Enrichment of proteins in Rtn1-isolated ER membranes relative to whole-cell lysate in Saccharomyces cerevisiae (rows 1–356 of 2492)

Yeast cells expressing the reticulon Rtn1, which shapes ER tubules, fused to a myc-HRV3C-3xFLAG tag were grown in synthetic complete medium. Crude membranes were broken into vesicles, and those carrying the tag were captured by affinity isolation. The isolate was compared with whole-cell lysate from the same cells to show which proteins the ER purification enriches or depletes.

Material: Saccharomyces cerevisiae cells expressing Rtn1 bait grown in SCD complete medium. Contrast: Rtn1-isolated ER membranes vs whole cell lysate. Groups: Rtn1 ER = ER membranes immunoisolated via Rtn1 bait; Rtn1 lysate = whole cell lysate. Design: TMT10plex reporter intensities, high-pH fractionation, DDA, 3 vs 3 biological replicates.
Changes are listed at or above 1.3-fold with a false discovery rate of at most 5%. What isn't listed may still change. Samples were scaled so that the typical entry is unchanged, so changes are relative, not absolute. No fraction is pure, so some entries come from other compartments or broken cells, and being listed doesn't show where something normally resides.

Of 3014 proteins tested, 1238 were higher and 1254 lower in “Rtn1 ER” than in “Rtn1 lysate”.

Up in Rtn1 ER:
gene name,protein,fold,replicates agreeing,q
SBH2,Protein transport protein SBH2,120×,3/3,1e-06
SOP4,Protein SOP4,77×,3/3,9e-07
PBN1,Protein PBN1,61×,3/3,4e-07
GPC1,Glycerophosphocholine acyltransferase 1,54×,3/3,4e-07
PEX31,Peroxisomal membrane protein PEX31,52×,3/3,9e-07
MCD4,GPI ethanolamine phosphate transferase 1,50×,3/3,1e-06
CSI2,Chitin synthase 3 complex protein CSI2,47×,3/3,2e-06
SRP102,Signal recognition particle receptor subunit beta,42×,3/3,3e-07
SSH1,Sec sixty-one protein homolog,41×,3/3,1e-06
YET3,Endoplasmic reticulum transmembrane protein 3,40×,3/3,2e-07
YLR036C,Uncharacterized protein YLR036C,40×,3/3,9e-06
CDS1,Phosphatidate cytidylyltransferase,39×,3/3,2e-06
IST2,Increased sodium tolerance protein 2,38×,3/3,4e-07
RTN2,Reticulon-like protein 2,38×,3/3,8e-07
ERG4,Delta(24(24(1)))-sterol reductase ERG4,38×,3/3,8e-07
GPI17,GPI transamidase component GPI17,37×,3/3,2e-06
RTN1,Reticulon-like protein 1,36×,3/3,3e-07
GET1,Golgi to ER traffic protein 1,36×,3/3,1e-06
PMT3,Dolichyl-phosphate-mannose--protein mannosyltransferase 3,35×,3/3,5e-07
ILM1,Protein ILM1,34×,3/3,7e-07
SCS22,Vesicle-associated membrane protein-associated protein SCS22,34×,3/3,1e-06
LIP1,Ceramide synthase subunit LIP1,34×,3/3,3e-07
FAR10,Factor arrest protein 10,34×,3/3,3e-07
EMP24,Endosomal protein P24B,33×,3/3,2e-07
ARE2,Sterol O-acyltransferase 2,33×,3/3,2e-06
SBH1,Protein transport protein SBH1,32×,3/3,4e-07
SCS7,Ceramide very long chain fatty acid hydroxylase SCS7,31×,3/3,8e-07
UIP3,ULP1-interacting protein 3,31×,3/3,2e-07
PKR1,V-type ATPase assembly factor PKR1,31×,3/3,1e-07
SEC72,Translocation protein SEC72,30×,3/3,4e-07
TED1,Protein TED1,30×,3/3,3e-07
EMC5,ER membrane protein complex subunit 5,30×,3/3,8e-07
YET2,Endoplasmic reticulum transmembrane protein 2,30×,3/3,3e-07
SPC2,Signal peptidase complex subunit 2,30×,3/3,2e-06
EPT1,Choline/ethanolaminephosphotransferase 1,30×,3/3,4e-07
YJR015W,Uncharacterized endoplasmic reticulum membrane protein YJR015W,30×,3/3,1e-06
SEC66,Translocation protein SEC66,30×,3/3,5e-07
YDL180W,Uncharacterized membrane protein YDL180W,29×,3/3,1e-07
CNE1,Calnexin homolog,29×,3/3,5e-07
LAG1,Ceramide synthase LAG1,29×,3/3,5e-07
CPT1,Cholinephosphotransferase 1,29×,3/3,9e-07
ERP3,Protein ERP3,28×,3/3,6e-07
SEC63,Protein translocation protein SEC63,28×,3/3,4e-07
MMM1,Maintenance of mitochondrial morphology protein 1,28×,3/3,4e-07
STT3,Dolichyl-diphosphooligosaccharide--protein glycosyltransferase subunit STT3,28×,3/3,9e-07
EMC4,ER membrane protein complex subunit 4,28×,3/3,3e-07
RFT1,Man(5)GlcNAc(2)-PP-dolichol translocation protein RFT1,27×,3/3,2e-07
OST3,Dolichyl-diphosphooligosaccharide--protein glycosyltransferase subunit 3,27×,3/3,1e-06
SCS2,Vesicle-associated membrane protein-associated protein SCS2,27×,3/3,4e-07
SEC12,Guanine nucleotide-exchange factor SEC12,27×,3/3,1e-06
ALG7,UDP-N-acetylglucosamine--dolichyl-phosphate N-acetylglucosaminephosphotransferase,27×,3/3,2e-06
ERG3,Delta(7)-sterol 5(6)-desaturase ERG3,27×,3/3,7e-07
YNR048W,Phospholipid-transporting ATPase accessory subunit CRF1,27×,3/3,2e-07
SSS1,Protein transport protein SSS1,27×,3/3,2e-07
CTR1,Copper transport protein CTR1,27×,3/3,1e-07
YND1,Golgi apyrase,27×,3/3,5e-07
TYW1,S-adenosyl-L-methionine-dependent tRNA 4-demethylwyosine synthase,26×,3/3,3e-07
FCY2,Purine-cytosine permease FCY2,26×,3/3,2e-07
PHO88,SRP-independent targeting protein 3,26×,3/3,2e-07
FMP27,"Protein FMP27, mitochondrial",26×,3/3,1e-06
LCB3,Dihydrosphingosine 1-phosphate phosphatase LCB3,26×,3/3,8e-07
CAN1,Arginine permease CAN1,25×,3/3,2e-07
YCL012C,UPF0357 protein YCL012C,25×,3/3,1e-07
VMA3,V-type proton ATPase subunit c,25×,3/3,1e-07
OSM1,Fumarate reductase 2,25×,3/3,3e-07
USE1,Protein transport protein USE1,25×,3/3,2e-07
MPO1,2-hydroxy-palmitic acid dioxygenase MPO1,25×,3/3,8e-07
HRD1,ERAD-associated E3 ubiquitin-protein ligase HRD1,25×,3/3,5e-07
HRD3,ERAD-associated E3 ubiquitin-protein ligase component HRD3,25×,3/3,4e-07
DPM1,Dolichol-phosphate mannosyltransferase,25×,3/3,1e-06
LNP1,Endoplasmic reticulum junction formation protein lunapark,25×,3/3,2e-07
YOP1,Protein YOP1,25×,3/3,3e-07
SPF1,Endoplasmic reticulum transmembrane helix translocase,25×,3/3,8e-07
YBR096W,Probable thioesterase YBR096W,25×,3/3,5e-07
NVJ2,Nucleus-vacuole junction protein 2,25×,3/3,7e-07
SEY1,Protein SEY1,25×,3/3,8e-07
PMT6,Dolichyl-phosphate-mannose--protein mannosyltransferase 6,25×,3/3,5e-07
ERP5,Protein ERP5,24×,3/3,5e-07
ERJ5,ER-localized J domain-containing protein 5,24×,3/3,4e-07
SEC62,Translocation protein SEC62,24×,3/3,1e-07
YET1,Endoplasmic reticulum transmembrane protein 1,24×,3/3,2e-07
PGA3,Plasma membrane-associated coenzyme Q6 reductase PGA3,24×,3/3,2e-06
SCT1,Glycerol-3-phosphate O-acyltransferase 1,24×,3/3,3e-07
MST28,Multicopy suppressor of SEC21 protein 28,24×,3/3,4e-07
LCB1,Serine palmitoyltransferase 1,24×,3/3,6e-07
CHO2,Phosphatidylethanolamine N-methyltransferase,24×,3/3,1e-06
SLC1,1-acyl-sn-glycerol-3-phosphate acyltransferase,24×,3/3,9e-07
ERD2,ER lumen protein-retaining receptor,24×,3/3,5e-06
TCB2,Tricalbin-2,24×,3/3,1e-06
PBR1,Uncharacterized oxidoreductase YNL181W,24×,3/3,6e-07
ALG11,"GDP-Man:Man(3)GlcNAc(2)-PP-Dol alpha-1,2-mannosyltransferase",23×,3/3,1e-06
AVT4,Vacuolar amino acid transporter 4,23×,3/3,1e-07
ERV29,ER-derived vesicles protein ERV29,23×,3/3,3e-07
SUR1,Mannosyl phosphorylinositol ceramide synthase SUR1,23×,3/3,1e-06
GSC2,"1,3-beta-glucan synthase component GSC2",23×,3/3,3e-07
FRT1,Protein HPH1,23×,3/3,3e-07
PMT2,Dolichyl-phosphate-mannose--protein mannosyltransferase 2,23×,3/3,5e-07
BIG1,Protein BIG1,23×,3/3,2e-07
WBP1,Dolichyl-diphosphooligosaccharide--protein glycosyltransferase subunit WBP1,23×,3/3,4e-07
PEX30,Peroxisomal membrane protein PEX30,23×,3/3,3e-07
YKL018C-A,Uncharacterized protein YKL018C-A,23×,3/3,9e-07
SMF1,Manganese transporter SMF1,23×,3/3,3e-07
CYB5,Cytochrome b5,23×,3/3,5e-07
OLE1,Acyl-CoA desaturase 1,22×,3/3,6e-07
GPT2,Glycerol-3-phosphate O-acyltransferase 2,22×,3/3,3e-07
TCB1,Tricalbin-1,22×,3/3,1e-06
YDR476C,Uncharacterized protein YDR476C,22×,3/3,9e-07
EXP1,ER export of PMA1 protein 1,22×,3/3,1e-07
EMA19,Efficient mitochondria targeting-associated protein 19,22×,3/3,3e-06
NEM1,Nuclear envelope morphology protein 1,22×,3/3,7e-07
ZRT2,Zinc-regulated transporter 2,22×,3/3,3e-07
TPN1,Vitamin B6 transporter TPN1,22×,3/3,3e-07
SHR3,Secretory component protein SHR3,21×,3/3,2e-07
OST5,Dolichyl-diphosphooligosaccharide--protein glycosyltransferase subunit OST5,21×,3/3,4e-07
ORM1,Protein ORM1,21×,3/3,3e-06
UBX2,UBX domain-containing protein 2,21×,3/3,4e-07
ERV46,ER-derived vesicles protein ERV46,21×,3/3,1e-07
PMT7,Probable dolichyl-phosphate-mannose--protein mannosyltransferase 7,21×,3/3,5e-07
LCB2,Serine palmitoyltransferase 2,21×,3/3,9e-07
YNR021W,UPF0674 endoplasmic reticulum membrane protein YNR021W,21×,3/3,4e-07
PMT5,Dolichyl-phosphate-mannose--protein mannosyltransferase 5,21×,3/3,4e-06
SUR2,Sphingolipid C4-hydroxylase SUR2,21×,3/3,4e-07
GPI12,N-acetylglucosaminyl-phosphatidylinositol de-N-acetylase,21×,3/3,5e-07
SLG1,Protein SLG1,21×,3/3,8e-07
INP54,"Phosphatidylinositol 4,5-bisphosphate 5-phosphatase INP54",21×,3/3,4e-07
ALG12,"Dol-P-Man:Man(7)GlcNAc(2)-PP-Dol alpha-1,6-mannosyltransferase",21×,3/3,2e-06
SIP3,Membrane-anchored lipid-binding protein SIP3,21×,3/3,8e-07
TCB3,Tricalbin-3,21×,3/3,4e-07
TSC13,Very-long-chain enoyl-CoA reductase,21×,3/3,2e-07
SVP26,Protein SVP26,21×,3/3,1e-06
LAM5,Membrane-anchored lipid-binding protein LAM5,21×,3/3,7e-07
EMC10,Endoplasmic reticulum membrane protein complex subunit 10,21×,3/3,3e-07
PEX3,Peroxisomal biogenesis factor 3,21×,3/3,5e-07
MSB2,Signaling mucin MSB2,20×,3/3,1e-07
HOB2,Protein YPR117W,20×,3/3,2e-06
MNT3,"Alpha-1,3-mannosyltransferase MNT3",20×,3/3,1e-07
PHO86,Inorganic phosphate transporter PHO86,20×,3/3,5e-06
YHR078W,Uncharacterized protein YHR078W,20×,3/3,1e-07
GSF2,Glucose-signaling factor 2,20×,3/3,5e-07
NNF2,Protein NNF2,20×,3/3,7e-07
AIM14,Probable metalloreductase AIM14,20×,3/3,1e-07
SEC61,Protein transport protein SEC61,20×,3/3,2e-06
ZRT1,Zinc-regulated transporter 1,20×,3/3,0.01
YPT11,GTP-binding protein YPT11,20×,3/3,3e-07
ERP2,Protein ERP2,20×,3/3,1e-07
ALG2,"Alpha-1,3/1,6-mannosyltransferase ALG2",20×,3/3,1e-06
ERP6,Protein ERP6,20×,3/3,1e-06
YUR1,Probable mannosyltransferase YUR1,20×,3/3,5e-07
MNN9,Mannan polymerase complexes subunit MNN9,19×,3/3,1e-07
SWP1,Dolichyl-diphosphooligosaccharide--protein glycosyltransferase subunit SWP1,19×,3/3,3e-07
GPI13,GPI ethanolamine phosphate transferase 3,19×,3/3,5e-07
TLG1,t-SNARE affecting a late Golgi compartment protein 1,19×,3/3,1e-07
LEM3,Phospholipid-transporting ATPase accessory subunit LEM3,19×,3/3,1e-07
AGP1,General amino acid permease AGP1,19×,3/3,1e-07
BET1,Protein transport protein BET1,19×,3/3,1e-07
LAM4,Membrane-anchored lipid-binding protein LAM4,19×,3/3,6e-07
ERV41,ER-derived vesicles protein ERV41,19×,3/3,2e-07
DFG10,Polyprenal reductase,19×,3/3,4e-07
SPO7,Sporulation-specific protein SPO7,19×,3/3,8e-07
CST26,2-acyl-1-lysophosphatidylinositol acyltransferase,19×,3/3,1e-06
YGL140C,Uncharacterized membrane protein YGL140C,19×,3/3,4e-07
EMC1,ER membrane protein complex subunit 1,19×,3/3,2e-06
ALG5,Dolichyl-phosphate beta-glucosyltransferase,19×,3/3,2e-06
YSP2,Membrane-anchored lipid-binding protein YSP2,19×,3/3,4e-07
VTC5,Vacuole transporter chaperone complex subunit 5,19×,3/3,1e-07
LAC1,Ceramide synthase LAC1,19×,3/3,2e-06
PMT1,Dolichyl-phosphate-mannose--protein mannosyltransferase 1,19×,3/3,7e-07
EMP47,Protein EMP47,19×,3/3,1e-07
YMR209C,Uncharacterized protein YMR209C,19×,3/3,3e-07
NTE1,Lysophospholipase NTE1,19×,3/3,4e-07
CPR8,Peptidyl-prolyl cis-trans isomerase CYP8,19×,3/3,1e-07
ALE1,Lysophospholipid acyltransferase,19×,3/3,8e-07
SEC20,Protein transport protein SEC20,19×,3/3,7e-07
GPI10,GPI mannosyltransferase 3,19×,3/3,4e-06
HLJ1,Protein HLJ1,18×,3/3,2e-07
VPS70,Vacuolar protein sorting-associated protein 70,18×,3/3,6e-06
YEL043W,Uncharacterized protein YEL043W,18×,3/3,3e-06
FEX1,Fluoride export protein 1,18×,3/3,7e-07

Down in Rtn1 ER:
symbol,name,fold,replicates agreeing,q
RPS21A,Small ribosomal subunit protein eS21A,110×,2/2,0.0002
ALB1,Ribosome biogenesis protein ALB1,51×,3/3,3e-06
GIM3,Prefoldin subunit 4,49×,3/3,1e-06
THR4,Threonine synthase,37×,3/3,2e-07
TFS1,Carboxypeptidase Y inhibitor,36×,3/3,0.0004
RTC3,Restriction of telomere capping protein 3,32×,3/3,6e-05
ESF2,Pre-rRNA-processing protein ESF2,31×,3/3,0.005
RPO26,"DNA-directed RNA polymerases I, II, and III subunit RPABC2",29×,2/2,1e-06
EGD1,Nascent polypeptide-associated complex subunit beta-1,28×,3/3,0.0002
NHP6A,Non-histone chromosomal protein 6A,28×,3/3,2e-06
NHP6B,Non-histone chromosomal protein 6B,26×,3/3,4e-07
RPL29,Large ribosomal subunit protein eL29,25×,3/3,4e-06
RPP2B,Large ribosomal subunit protein P2B,21×,3/3,0.0001
RPC53,DNA-directed RNA polymerase III subunit RPC4,21×,3/3,1e-06
OYE2,NADPH dehydrogenase 2,21×,3/3,8e-07
CRZ1,Transcriptional regulator CRZ1,20×,3/3,2e-07
ADO1,Adenosine kinase,20×,3/3,2e-06
TPI1,Triosephosphate isomerase,20×,3/3,2e-07
LSM4,LSM complex subunit LSM4,19×,3/3,3e-05
RPL38,Large ribosomal subunit protein eL38,19×,3/3,2e-06
TPM1,Tropomyosin-1,18×,3/3,4e-06
NOP16,Nucleolar protein 16,18×,3/3,1e-05
EFB1,Elongation factor 1-beta,18×,3/3,6e-05
HRI1,Protein HRI1,17×,3/3,2e-05
MRP8,Uncharacterized protein MRP8,17×,3/3,6e-07
POL30,Proliferating cell nuclear antigen,17×,3/3,7e-06
YPI1,Type 1 phosphatases regulator YPI1,17×,3/3,1e-06
RPS29B,Small ribosomal subunit protein uS14B,17×,3/3,5e-07
IMD4,Inosine-5'-monophosphate dehydrogenase 4,17×,3/3,2e-05
GLC8,Protein GLC8,17×,3/3,4e-06
THP2,THO complex subunit THP2,16×,3/3,0.003
INO1,Inositol-3-phosphate synthase,16×,3/3,2e-05
LHP1,La protein homolog,16×,3/3,3e-05
YBL028C,UPF0642 protein YBL028C,15×,3/3,7e-07
HPT1,Hypoxanthine-guanine phosphoribosyltransferase,15×,3/3,0.0001
COA6,Cytochrome c oxidase assembly factor 6,15×,3/3,1e-05
YMR226C,NADP-dependent 3-hydroxy acid dehydrogenase,14×,3/3,2e-07
RPL26B,Large ribosomal subunit protein uL24B,14×,3/3,2e-07
TRR1,Thioredoxin reductase 1,14×,3/3,2e-07
TMA19,Translationally-controlled tumor protein homolog,14×,3/3,0.0001
ZEO1,Protein ZEO1,13×,3/3,4e-07
MET6,5-methyltetrahydropteroyltriglutamate--homocysteine methyltransferase,13×,3/3,3e-07
STI1,Heat shock protein STI1,13×,3/3,2e-07
HRP1,Nuclear polyadenylated RNA-binding protein 4,13×,3/3,7e-06
AHP1,Peroxiredoxin AHP1,13×,3/3,1e-05
YSA1,ADP-ribose pyrophosphatase,13×,3/3,9e-06
MDH1,"Malate dehydrogenase, mitochondrial",12×,3/3,4e-07
RIB3,"3,4-dihydroxy-2-butanone 4-phosphate synthase",12×,3/3,4e-05
SOD2,"Superoxide dismutase [Mn], mitochondrial",12×,3/3,2e-07
LSO2,Protein LSO2,12×,3/3,0.0001
DYS1,Deoxyhypusine synthase,12×,3/3,6e-06
MVD1,Diphosphomevalonate decarboxylase,12×,3/3,5e-06
SOD1,Superoxide dismutase [Cu-Zn],12×,3/3,5e-06
PRO2,Gamma-glutamyl phosphate reductase,12×,3/3,7e-05
PGI1,Glucose-6-phosphate isomerase,12×,3/3,7e-06
BNA5,Kynureninase,12×,3/3,3e-06
RPS29A,Small ribosomal subunit protein uS14A,11×,3/3,7e-06
TIM13,Mitochondrial import inner membrane translocase subunit TIM13,11×,3/3,5e-06
YER034W,Uncharacterized protein YER034W,11×,3/3,9e-06
GNA1,Glucosamine 6-phosphate N-acetyltransferase,11×,3/3,7e-06
HSP10,"10 kDa heat shock protein, mitochondrial",11×,3/3,4e-06
ABF2,"ARS-binding factor 2, mitochondrial",11×,3/3,9e-06
VMA10,V-type proton ATPase subunit G,11×,3/3,3e-06
RAD23,UV excision repair protein RAD23,11×,3/3,2e-07
CBF1,Centromere-binding protein 1,11×,3/3,0.0001
PGK1,Phosphoglycerate kinase,11×,3/3,2e-07
TSA1,Peroxiredoxin TSA1,11×,3/3,3e-05
STM1,Suppressor protein STM1,11×,3/3,3e-06
TRM11,tRNA (guanine(10)-N(2))-methyltransferase,11×,3/3,6e-06
SMB1,Small nuclear ribonucleoprotein-associated protein B,10×,3/3,2e-07
TIF11,Eukaryotic translation initiation factor 1A,10×,2/2,3e-05
RPL35A,Large ribosomal subunit protein uL29A,10×,3/3,2e-06
ALA1,"Alanine--tRNA ligase, mitochondrial",10×,3/3,3e-06
CHZ1,Histone H2A.Z-specific chaperone CHZ1,9.6×,3/3,7e-07
FBA1,Fructose-bisphosphate aldolase,9.5×,3/3,4e-06
DDR48,Stress protein DDR48,9.4×,3/3,3e-05
YLR257W,Uncharacterized protein YLR257W,9.4×,3/3,3e-06
DPH5,Diphthine methyl ester synthase,9.3×,3/3,6e-07
BNA6,Nicotinate-nucleotide pyrophosphorylase [carboxylating],9.3×,3/3,2e-07
HOM2,Aspartate-semialdehyde dehydrogenase,9.3×,3/3,6e-06
YNL134C,Uncharacterized protein YNL134C,9.3×,3/3,2e-05
CUP1-1,Copper metallothionein 1-1,9.2×,3/3,4e-07
HSP12,12 kDa heat shock protein,9.2×,3/3,0.0001
CPR6,Peptidyl-prolyl cis-trans isomerase CPR6,9.2×,3/3,2e-06
TMA16,Translation machinery-associated protein 16,9.2×,3/3,0.0002
ALD6,"Magnesium-activated aldehyde dehydrogenase, cytosolic",9.1×,3/3,7e-07
GND1,"6-phosphogluconate dehydrogenase, decarboxylating 1",9.1×,3/3,2e-06
SBP1,Single-stranded nucleic acid-binding protein,9.1×,3/3,7e-06
ERG20,Farnesyl pyrophosphate synthase,9×,3/3,3e-06
TDH1,Glyceraldehyde-3-phosphate dehydrogenase 1,9×,3/3,1e-05
RPB4,DNA-directed RNA polymerase II subunit RPB4,8.9×,3/3,2e-05
PET123,Small ribosomal subunit protein mS26,8.8×,3/3,2e-07
HIS7,Imidazole glycerol phosphate synthase hisHF,8.7×,3/3,5e-06
RPS0A,Small ribosomal subunit protein uS2A,8.7×,3/3,3e-05
ZWF1,Glucose-6-phosphate 1-dehydrogenase,8.6×,3/3,4e-06
RPC37,DNA-directed RNA polymerase III subunit RPC5,8.6×,3/3,2e-06
PDC1,Pyruvate decarboxylase isozyme 1,8.5×,3/3,7e-07
ADK1,Adenylate kinase,8.5×,3/3,2e-06
GLN1,Glutamine synthetase,8.4×,3/3,4e-06
ARA1,D-arabinose dehydrogenase [NAD(P)+] heavy chain,8.3×,3/3,7e-07
TIF3,Eukaryotic translation initiation factor 4B,8.2×,3/3,3e-07
THO1,Protein THO1,8.2×,3/3,0.0002
SHM1,"Serine hydroxymethyltransferase, mitochondrial",8.2×,3/3,1e-06
BUD20,Bud site selection protein 20,8.2×,3/3,3e-06
ARO3,"Phospho-2-dehydro-3-deoxyheptonate aldolase, phenylalanine-inhibited",8.1×,3/3,3e-06
NPL3,Serine/arginine (SR)-type shuttling mRNA binding protein NPL3,7.8×,3/3,8e-07
BUG1,Binder of USO1 and GRH1 protein 1,7.8×,3/3,5e-06
NHP10,Non-histone protein 10,7.8×,3/3,2e-05
RPL11A,Large ribosomal subunit protein uL5A,7.8×,3/3,1e-06
DTD1,D-aminoacyl-tRNA deacylase,7.8×,3/3,2e-06
ASC1,Small ribosomal subunit protein RACK1,7.7×,3/3,2e-06
SGT2,Small glutamine-rich tetratricopeptide repeat-containing protein 2,7.7×,3/3,8e-05
GSH2,Glutathione synthetase GSH2,7.7×,3/3,4e-05
QRI1,UDP-N-acetylglucosamine pyrophosphorylase,7.7×,3/3,4e-06
ARO8,Aromatic/aminoadipate aminotransferase 1,7.6×,3/3,2e-06
TDH3,Glyceraldehyde-3-phosphate dehydrogenase 3,7.6×,3/3,4e-05
YPR1,Aldehyde reductase YPR1,7.6×,3/3,2e-05
ARG1,Argininosuccinate synthase,7.6×,3/3,3e-06
ADH6,NADP-dependent alcohol dehydrogenase 6,7.6×,3/3,0.0003
HOM6,Homoserine dehydrogenase,7.6×,3/3,4e-06
ENO1,Enolase 1,7.5×,3/3,8e-07
RPL34B,Large ribosomal subunit protein eL34B,7.5×,3/3,2e-06
EBP2,rRNA-processing protein EBP2,7.5×,3/3,2e-06
CYS3,Cystathionine gamma-lyase,7.5×,3/3,6e-07
PUS1,tRNA pseudouridine synthase 1,7.5×,3/3,3e-06
GRE3,NADPH-dependent aldose reductase GRE3,7.5×,3/3,4e-06
SES1,"Serine--tRNA ligase, cytoplasmic",7.4×,3/3,6e-07
RBL2,Tubulin-specific chaperone A,7.4×,3/3,4e-05
RPL30,Large ribosomal subunit protein eL30,7.3×,3/3,5e-05
PUS7,Multisubstrate pseudouridine synthase 7,7.3×,3/3,2e-05
RPL25,Large ribosomal subunit protein uL23,7.3×,3/3,1e-06
ARI1,NADPH-dependent aldehyde reductase ARI1,7.3×,3/3,7e-07
CYS4,Cystathionine beta-synthase,7.2×,3/3,3e-06
YMR315W,Uncharacterized protein YMR315W,7.1×,3/3,2e-05
YBL036C,Pyridoxal phosphate homeostasis protein,7.1×,3/3,5e-06
RIB5,Riboflavin synthase,7×,3/3,0.0001
FRS2,Phenylalanine--tRNA ligase alpha subunit,7×,3/3,2e-06
ARO2,Chorismate synthase ARO2,7×,3/3,1e-06
REB1,DNA-binding protein REB1,7×,3/3,8e-07
DUG1,Cys-Gly metallodipeptidase DUG1,6.9×,3/3,2e-06
RPL5,Large ribosomal subunit protein uL18,6.9×,3/3,0.0008
GVP36,Protein GVP36,6.8×,3/3,0.0001
ADE16,Bifunctional purine biosynthesis protein ADE16,6.8×,3/3,5e-06
HCR1,Eukaryotic translation initiation factor 3 subunit J,6.8×,3/3,4e-06
GLK1,Glucokinase-1,6.8×,3/3,2e-06
MRPL1,Large ribosomal subunit protein uL1m,6.7×,3/3,3e-07
KES1,Oxysterol-binding protein homolog 4,6.7×,3/3,2e-05
HTB2,Histone H2B.2,6.7×,3/3,9e-06
HMO1,High mobility group protein 1,6.7×,3/3,8e-07
SHM2,"Serine hydroxymethyltransferase, cytosolic",6.7×,3/3,3e-06
ILV5,"Ketol-acid reductoisomerase, mitochondrial",6.7×,3/3,4e-06
SCP1,Transgelin,6.6×,3/3,5e-05
MET12,Methylenetetrahydrofolate reductase 1,6.6×,3/3,8e-06
ECM1,Shuttling pre-60S factor ECM1,6.6×,3/3,3e-05
YDL124W,NADPH-dependent alpha-keto amide reductase,6.6×,3/3,3e-06
URA5,Orotate phosphoribosyltransferase 1,6.6×,3/3,1e-06
LSM5,LSM complex subunit LSM5,6.5×,3/3,7e-05
FRD1,Fumarate reductase 1,6.5×,3/3,9e-06
RPA12,DNA-directed RNA polymerase I subunit RPA12,6.5×,3/3,5e-06
BFR1,Nuclear segregation protein BFR1,6.5×,3/3,2e-06
ADH1,Alcohol dehydrogenase 1,6.4×,3/3,2e-05
SER2,Phosphoserine phosphatase,6.4×,3/3,8e-06
PGM2,Phosphoglucomutase 2,6.4×,3/3,3e-05
SAM2,S-adenosylmethionine synthase 2,6.4×,3/3,3e-06
GPM1,Phosphoglycerate mutase 1,6.4×,3/3,9e-07
RPS16A,Small ribosomal subunit protein uS9A,6.4×,3/3,2e-05
IPP1,Inorganic pyrophosphatase,6.4×,3/3,3e-07
RBK1,Ribokinase,6.4×,3/3,1e-06
BUD21,U3 small nucleolar RNA-associated protein 16,6.4×,3/3,1e-06
GIS2,Zinc finger protein GIS2,6.3×,3/3,0.0001
GRS1,"Glycine--tRNA ligase 1, mitochondrial",6.3×,3/3,2e-06
TDH2,Glyceraldehyde-3-phosphate dehydrogenase 2,6.3×,3/3,2e-06
CDC21,Thymidylate synthase,6.3×,3/3,4e-05
ENO2,Enolase 2,6.3×,3/3,6e-07
ADE8,Phosphoribosylglycinamide formyltransferase,6.2×,3/3,4e-05
YFR016C,Uncharacterized protein YFR016C,6.2×,3/3,2e-06
FES1,Hsp70 nucleotide exchange factor FES1,6.2×,3/3,1e-05
GPP1,Glycerol-1-phosphate phosphohydrolase 1,6.2×,3/3,7e-06

Enriched proteins are dominated by ER membrane components, including Sec61- and Ssh1-translocon subunits (SBH1, SBH2, SSH1), the reticulons RTN1 and RTN2, sterol and sphingolipid enzymes (ERG4, ARE2, SCS7, LIP1), and the cortical ER tether IST2. Depleted proteins are mainly cytosolic, nuclear and ribosomal, such as NHP6A/B, TPI1, tropomyosin TPM1 and PCNA (POL30). These values reflect purification by fractionation, not changes in how much of each protein the cells make.